Hnrnph2 – Heterogeneous nuclear ribonucleoprotein H2, Rattus norvegicus

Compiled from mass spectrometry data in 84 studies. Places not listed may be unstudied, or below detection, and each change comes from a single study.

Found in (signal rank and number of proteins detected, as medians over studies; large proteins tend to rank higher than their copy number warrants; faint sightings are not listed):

• atrial cardiomyocytes  rank 220 of 4400 (1 study)
• spleen  rank 170 of 2600 (1 study)
• bone marrow mesenchymal stromal cells  rank 350 of 7300 (1 study)
• submandibular gland  rank 310 of 4700 (1 study)
• lung  rank 370 of 5100 (3 studies, 260 to 1300)
• C6 cells  rank 200 of 1300 (1 study)
• periodontal ligament  rank 160 of 600 (1 study)
• NR8383 cells  rank 410 of 3700 (2 studies, 400 to 430)
• glomerulus  rank 590 of 6200 (1 study)
• visual cortex  rank 340 of 1900 (1 study)
• INS-1E cells  rank 780 of 10000 (1 study)
• medial amygdala  rank 530 of 4500 (1 study)
• kidney  rank 510 of 4000 (6 studies, 320 to 1200)
• cerebellum molecular layer  rank 600 of 5100 (1 study)
• INS-1 cells  rank 640 of 5000 (1 study)
• thymus  rank 580 of 3800 (1 study)
• cerebellar white matter  rank 670 of 4900 (1 study)
• kidney tubules  rank 840 of 5900 (1 study)
• skeletal muscle  rank 550 of 2600 (2 studies, 460 to 650)
• NR8383 macrophages  rank 420 of 1300 (1 study)
• testis  rank 640 of 3000 (4 studies, 470 to 1600)
• cardiomyocytes  rank 750 of 4000 (3 studies, 220 to 790)
• cerebral cortex  rank 770 of 3900 (1 study)
• brain  rank 710 of 3000 (8 studies, middle half 420 to 1100)
• spinal dorsal horn  rank 560 of 1700 (1 study)
• cortical neurons  rank 930 of 4700 (1 study)
• INS-1 832/13 cells  rank 920 of 3200 (1 study)
• hippocampus  rank 1100 of 4600 (6 studies, 450 to 1500)
• muscle  rank 620 of 1400 (1 study)
• PC12 cells  rank 990 of 3600 (3 studies, 650 to 1100)
• heart  rank 1100 of 4100 (10 studies, middle half 690 to 1800)
• neurointermediate lobe of pituitary  rank 1600 of 7400 (2 studies, 840 to 2300)
• ovary  rank 910 of 2400 (1 study)
• liver  rank 1100 of 3300 (12 studies, middle half 870 to 1300)
• spinal cord  rank 1500 of 5500 (4 studies, 1200 to 4100)
• colon  rank 870 of 1800 (1 study)
• heart ventricle  rank 960 of 2100 (1 study)
• primary hepatocytes  rank 1000 of 2200 (1 study)
• neocortex  rank 1400 of 3300 (1 study)
• heart primordium  rank 2200 of 7200 (1 study)
• cultured neuronal cells  rank 2200 of 6300 (1 study)
• right atrium  rank 2100 of 5700 (1 study)
• heart left ventricle  rank 1600 of 3300 (4 studies, 1100 to 2100)
• nucleus accumbens  rank 2200 of 5900 (2 studies, 450 to 4000)
• astrocytes  rank 1800 of 3700 (1 study)
• right ventricle  rank 2200 of 5300 (1 study)
• left atrium  rank 2300 of 5600 (1 study)
• primitive heart tube  rank 2600 of 7100 (1 study)
• frontal cortex  rank 2400 of 5800 (2 studies, 440 to 4300)
• left ventricle  rank 2700 of 5400 (1 study)
• lateral septum  rank 2300 of 3800 (1 study)
• medial prefrontal cortex  rank 2700 of 4500 (1 study)

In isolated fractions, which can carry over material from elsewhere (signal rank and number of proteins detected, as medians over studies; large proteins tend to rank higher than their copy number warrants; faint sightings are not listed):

• INS-1E cells, nucleus  rank 100 of 9300 (1 study)
• cardiomyocytes, membranes and myofilaments  rank 260 of 1500 (1 study)
• liver, microsomes  rank 700 of 5400 (1 study)
• INS-1E cells, membranes  rank 1100 of 9300 (1 study)

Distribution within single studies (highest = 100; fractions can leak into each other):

• spleen 100, kidney 83, brain 76, lung 74, down to testis 23
• fractions of INS-1E cells: nucleus 100, whole 8, membranes 5, cytoplasm 1

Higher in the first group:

• 3 days of differentiation vs undifferentiated myoblasts — membrane-enriched fraction of rat L6 myoblast cell line differentiated into myotubes — 1.8× (n=3)
• 7-day myotubes vs undifferentiated myoblasts — membrane-enriched fraction of rat L6 myoblast cell line differentiated into myotubes — 2.5× (n=3)
• Torin1 vs untreated, Fam134a knockout — rat RCS chondrosarcoma cells — 1.8× (n=4)

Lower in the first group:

• cryoapplication spinal cord injury site vs intact (15 h) — spinal cord of adult Sprague-Dawley rats — 2.3× (n=2)

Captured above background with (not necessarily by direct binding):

• UV crosslinked vs non-crosslinked, untreated cells — RNA-interactome-capture pull-downs from cultured neonatal rat cardiomyocytes — 5.4× (n=2)
• UV crosslinked vs non-crosslinked, phenylephrine-treated cells — RNA-interactome-capture pull-downs from cultured neonatal rat cardiomyocytes — 6.7× (n=2)

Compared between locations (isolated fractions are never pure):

• defect callus with scaffold vs contralateral bone, non-diabetic rats, 21 days — femoral bone tissue of rats — 1.4× higher (n=4)
• defect callus with scaffold vs contralateral bone, diabetic rats, 21 days — femoral bone tissue of rats — 1.3× higher (n=4)
• cytoplasm vs total lysate — Rattus norvegicus INS-1E cells — 9.9× lower (n=3)
• membrane fraction vs total lysate — Rattus norvegicus INS-1E cells — 2× lower (n=3)
• nucleus vs total lysate — Rattus norvegicus INS-1E cells — 12× higher (n=3)
• skeletal muscle vs liver, both fresh frozen — Rattus norvegicus — 2.1× lower (n=4)
• leg muscle vs kidney — Rattus norvegicus — 1.6× lower (n=4)